Title: AUP1 (Lipid droplet-regulating VLDL assembly factor AUP1), Bos taurus

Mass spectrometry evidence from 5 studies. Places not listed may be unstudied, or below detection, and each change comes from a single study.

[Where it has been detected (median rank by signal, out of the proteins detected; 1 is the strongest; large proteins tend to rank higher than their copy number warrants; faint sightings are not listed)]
milk somatic cells | no. 31 of 1500 (1 study)
myoblasts | no. 1300 of 4800 (1 study)
granulosa cells | no. 1500 of 4100 (1 study)
kidney | no. 1900 of 5200 (1 study)
blastocyst | no. 1600 of 2300 (1 study)